== Mus musculus Eef1g, Elongation factor 1-gamma (entries 1 to 208 of 624) ==

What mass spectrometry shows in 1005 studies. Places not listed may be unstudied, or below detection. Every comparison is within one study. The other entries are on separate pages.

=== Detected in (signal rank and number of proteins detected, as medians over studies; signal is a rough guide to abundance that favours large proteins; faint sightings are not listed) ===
Ba/F3 cells: #31 of 4900 (3 studies, 21 to 61)
gastruloids: #35 of 5000 (1 study)
CLU177 cells: #32 of 4100 (1 study)
bEnd.3 cells: #37 of 5300 (2 studies, 26 to 48)
reticulocytes: #25 of 2000 (1 study)
spermatocytes: #50 of 7000 (1 study)
calvarial osteoblasts: #43 of 4800 (1 study)
LM3 cells: #51 of 5800 (1 study)
anterior presomitic mesoderm: #60 of 7500 (1 study)
B16-F10 cells: #61 of 7400 (1 study)
retinal progenitor cells: #49 of 4700 (1 study)
somites: #62 of 7500 (1 study)
ML-1 cells: #60 of 7000 (1 study)
CT26 cells: #34 of 2100 (1 study)
posterior presomitic mesoderm: #66 of 7400 (1 study)
NIH-3T3 cells: #53 of 4300 (9 studies, middle half 42 to 61)
head: #62 of 5800 (1 study)
dorsal root ganglion: #73 of 7900 (3 studies, 47 to 160)
BV-2 cells: #64 of 6000 (5 studies, 44 to 140)
tenocytes: #65 of 6200 (1 study)
lung tumor-derived cells: #36 of 1800 (1 study)
lens: #48 of 3100 (2 studies, 36 to 61)
AML12 cells: #57 of 4100 (3 studies, 44 to 68)
small cell lung cancer cells: #69 of 5700 (1 study)
IMG microglial cells: #81 of 7700 (2 studies)
pericytes: #67 of 5000 (1 study)
MPC3 cells: #48 of 2500 (1 study)
spermatogonia: #75 of 5900 (2 studies, 44 to 110)
N9 microglia: #79 of 6300 (1 study)
embryo head: #86 of 7400 (1 study)
embryonic stem cells: #71 of 4900 (26 studies, middle half 50 to 100)
GT1-7 cells: #63 of 3700 (1 study)
skin fibroblasts: #77 of 5400 (1 study)
T-cell blasts: #69 of 4100 (1 study)
forebrain excitatory neurons: #74 of 4700 (1 study)
neuroblastoma tumor: #99 of 8200 (2 studies, 83 to 120)
embryonic cerebral cortex: #86 of 6200 (2 studies, 44 to 130)
lymph node fibroblastic reticular cells: #58 of 2800 (1 study)
round spermatids: #88 of 6100 (2 studies, 59 to 120)
KPK cells: #68 of 3700 (1 study)
pancreatic epithelial cells: #84 of 5400 (1 study)
blood progenitor cells: #100 of 8300 (1 study)
cytotoxic T cells: #94 of 6600 (5 studies, 70 to 170)
mIMCD-3 cells: #82 of 5100 (2 studies, 73 to 92)
cancer-associated fibroblasts: #87 of 5500 (1 study)
iKras PDAC cells: #84 of 5100 (1 study)
kidney medullary cells: #77 of 4200 (1 study)
MutuDC cells: #96 of 6400 (1 study)
activated B cells: #110 of 7800 (2 studies, 54 to 160)
neocortex: #87 of 5100 (1 study)
CGR8 cells: #94 of 6000 (1 study)
spinal cord neural stem cells: #89 of 5400 (1 study)
granulosa cells: #71 of 3200 (1 study)
testis: #87 of 4800 (10 studies, middle half 75 to 200)
RAW264.7 cells (Mus musculus with Streptococcus suis): #67 of 2800 (1 study)
lymph node T cells: #110 of 7000 (1 study)
proximal colon: #100 of 5900 (1 study)
fibroblasts: #100 of 6400 (2 studies, 67 to 140)
embryonic fibroblasts: #92 of 4800 (26 studies, middle half 78 to 130)
blastocyst: #86 of 4200 (5 studies, 65 to 140)
NSC-34 cells: #110 of 6300 (1 study)
activated splenocytes: #96 of 5000 (1 study)
NCU10K cells: #81 of 3600 (1 study)
tail tendon: #66 of 2300 (1 study)
hippocampal neurons: #120 of 7300 (2 studies, 86 to 150)
MH22a cells: #110 of 6300 (1 study)
lung adenocarcinoma cells: #100 of 5500 (1 study)
bone marrow inflammatory monocytes: #120 of 6700 (1 study)
MEF cells: #100 of 5100 (1 study)
C2C12 cells: #120 of 6100 (2 studies, 80 to 150)
J774A.1 cells: #110 of 5900 (1 study)
distal colon: #120 of 6000 (1 study)
Hoxb8-FL cells: #77 of 2600 (1 study)
neural progenitor cells: #74 of 2400 (3 studies, 63 to 100)
reprogrammed hepatocytes: #95 of 3800 (1 study)
cortical cultures (Mus musculus with Human alphaherpesvirus 1): #100 of 4100 (1 study)
lineage-negative bone marrow cells: #100 of 4000 (1 study)
Y1 cells: #95 of 3400 (1 study)
cortical projection neurons: #63 of 1400 (1 study)
CD8+ T cells: #140 of 6500 (15 studies, middle half 84 to 210)
BMA3.1A7 cells: #130 of 5500 (1 study)
immortalized macrophages: #100 of 3400 (2 studies, 62 to 140)
submandibular gland: #110 of 3900 (1 study)
AML cells: #130 of 5600 (1 study)
activated T cells: #82 of 2300 (1 study)
Neuro-2a cells: #120 of 5200 (4 studies, 33 to 240)
cortical astrocytes: #110 of 3900 (2 studies, 73 to 140)
Th17 cells: #120 of 4600 (2 studies, 61 to 180)
primary myoblasts: #130 of 5000 (2 studies, 76 to 180)
preosteoclasts: #140 of 5600 (1 study)
neural stem cells: #110 of 3600 (4 studies, 32 to 140)
paw skin: #160 of 6900 (2 studies, 150 to 170)
Paneth cells (Mus musculus with Salmonella enterica): #130 of 4600 (1 study)
3T3-L1 adipocytes: #100 of 3000 (1 study)
LLC cells: #140 of 5500 (1 study)
Paneth cells: #130 of 4600 (1 study)
preCFU-E bone marrow progenitors: #130 of 4400 (1 study)
immortalized bone marrow-derived macrophages: #130 of 4400 (5 studies, 32 to 420)
osteoclasts: #120 of 3400 (1 study)
colon (Mus musculus with Citrobacter rodentium): #140 of 4700 (1 study)
inhibitory forebrain neurons: #120 of 3800 (1 study)
MIN6 cells: #150 of 5600 (2 studies, 73 to 230)
late 1-cell embryo: #150 of 5200 (2 studies, 110 to 180)
thymus: #180 of 7800 (3 studies, 140 to 350)
intestine: #160 of 6000 (4 studies, 140 to 980)
Pfa1 embryonic fibroblasts: #90 of 1900 (1 study)
spleen T cells: #120 of 3300 (1 study)
muscle satellite cells: #110 of 2700 (1 study)
intestinal organoids: #140 of 4600 (3 studies, 120 to 180)
liver sinusoidal endothelial cells: #170 of 6500 (1 study)
natural killer cells: #140 of 4600 (2 studies, 110 to 180)
late 2-cell embryo: #160 of 5200 (2 studies, 130 to 190)
B16 cells: #160 of 5600 (1 study)
fetal liver HSPCs: #140 of 3800 (1 study)
embryo: #160 of 5400 (2 studies, 61 to 260)
Th2 cells: #190 of 7200 (2 studies, 100 to 280)
spinal cord macrophages: #210 of 8400 (1 study)
pancreatic cancer cells: #190 of 7100 (1 study)
primary neurons: #160 of 5000 (2 studies, 150 to 180)
pancreatic islets: #170 of 5500 (7 studies, 36 to 260)
activated CD4+ T cells: #160 of 4600 (2 studies, 150 to 170)
RAW264.7 cells: #150 of 3800 (6 studies, 80 to 440)
pancreas: #120 of 2700 (5 studies, 47 to 140)
cardiac endothelial cells: #110 of 2100 (1 study)
pre-B cells: #130 of 3000 (2 studies, 70 to 200)
bone marrow pro/pre-B cells: #160 of 4200 (1 study)
cultured microglia: #210 of 7000 (1 study)
Hepa 1-6 cells: #200 of 6100 (2 studies, 95 to 300)
sperm: #160 of 4200 (3 studies, 130 to 240)
ovary: #210 of 6900 (2 studies, 210 to 220)
Hoxb8 progenitor cells: #180 of 4800 (1 study)
hippocampal CA pyramidal cell layer: #160 of 3800 (1 study)
spleen: #200 of 6100 (13 studies, middle half 180 to 250)
morula: #130 of 2400 (4 studies, 97 to 460)
mammary tumor cells: #140 of 2800 (2 studies, 37 to 240)
preMegE bone marrow progenitors: #170 of 4200 (1 study)
cortico-hippocampal neurons: #170 of 3800 (1 study)
Pfa1 cells: #170 of 4100 (1 study)
leukemia stem cells: #210 of 6100 (2 studies, 100 to 320)
spleen B cells: #210 of 5900 (2 studies, 170 to 240)
cortical neurons: #190 of 4900 (9 studies, middle half 120 to 300)
muscle stem cells: #210 of 5900 (2 studies, 31 to 390)
spinal cord stem cell cultures: #190 of 4900 (1 study)
MC3T3 cells: #61 of 480 (1 study)
germinal vesicle oocytes: #170 of 3800 (2 studies, 150 to 190)
sublingual gland: #170 of 3900 (1 study)
lung fibroblasts: #240 of 7100 (1 study)
E0771 cells: #220 of 6000 (1 study)
hematopoietic progenitor cells: #230 of 6600 (1 study)
cortical thymic epithelial cells: #160 of 2900 (1 study)
calvaria: #190 of 4600 (1 study)
TtT/GF cells: #130 of 2000 (1 study)
lung tumor: #210 of 5000 (2 studies, 180 to 230)
cultured hippocampal neurons: #190 of 4400 (1 study)
gastric epithelial cells: #190 of 4400 (1 study)
midbrain: #210 of 5100 (1 study)
EpH4 cells: #130 of 1800 (1 study)
cardiac outflow tract: #240 of 6200 (1 study)
lacrimal gland: #120 of 1500 (1 study)
neural retina: #240 of 6200 (2 studies, 220 to 260)
podocytes: #230 of 5500 (2 studies, 87 to 370)
oocytes and preimplantation embryos: #160 of 2600 (1 study)
CD4+ T cells: #240 of 6100 (9 studies, middle half 140 to 290)
T cells: #220 of 5100 (4 studies, 110 to 450)
forepaw: #190 of 3500 (1 study)
bone marrow-derived dendritic cells: #170 of 2900 (2 studies, 110 to 230)
hepatocellular carcinoma tumor: #110 of 1100 (1 study)
rectus femoris muscle: #170 of 2700 (1 study)
liver endothelial cells: #210 of 4100 (1 study)
pluripotent stem cells: #270 of 7000 (1 study)
naive CD8+ T cells: #220 of 4700 (2 studies, 190 to 260)
femur: #260 of 6200 (1 study)
back skin: #200 of 3600 (1 study)
PMJ2-R cells: #64 of 370 (1 study)
induced regulatory T cells: #200 of 3800 (1 study)
MII oocytes: #210 of 3800 (4 studies, 98 to 240)
lens fiber cells: #160 of 2300 (1 study)
intestinal epithelial cells: #290 of 7300 (1 study)
dentate gyrus granule cell layer: #210 of 3700 (1 study)
forearm bone: #270 of 6400 (1 study)
cortical GFP-negative cells: #210 of 3900 (2 studies, 120 to 310)
colon epithelial cells: #230 of 4700 (5 studies, 26 to 400)
8-cell embryo: #150 of 1900 (4 studies, 110 to 180)
colon: #200 of 3300 (12 studies, middle half 180 to 300)
pelvis: #270 of 6100 (1 study)
left atrium: #250 of 5300 (2 studies, 250 to 260)
bone marrow monocytes: #220 of 4100 (1 study)
bone marrow-derived macrophages: #210 of 3600 (13 studies, middle half 140 to 280)
C2C12 myoblasts: #150 of 1700 (1 study)
stomach: #310 of 7700 (3 studies, 230 to 450)
Hoxb8-derived macrophages: #260 of 5100 (2 studies, 250 to 260)
oocytes: #160 of 2000 (7 studies, 64 to 330)
monocytic MDSCs: #160 of 1900 (1 study)
RIL-175 cells: #160 of 1900 (1 study)
blood basophils: #230 of 3700 (1 study)
subcutaneous adipose tissue: #290 of 6200 (2 studies, 240 to 350)
hippocampal slice culture: #160 of 1800 (1 study)
small intestine: #270 of 5200 (3 studies, 160 to 440)
pulmonary artery smooth muscle cells: #180 of 2200 (1 study)
B cells: #290 of 6000 (3 studies, 160 to 450)
sciatic nerve: #280 of 5500 (6 studies, 150 to 770)
right atrium: #290 of 5500 (2 studies, 280 to 290)
cortical neurons (Mus musculus with West Nile virus): #270 of 4800 (1 study)
peritoneal exudate cells: #270 of 4700 (1 study)
KP-1 cells: #240 of 3600 (1 study)
visceral adipose tissue: #320 of 6300 (2 studies, 200 to 450)
cecum: #260 of 4200 (1 study)
lung neutrophils: #260 of 4000 (2 studies, 190 to 330)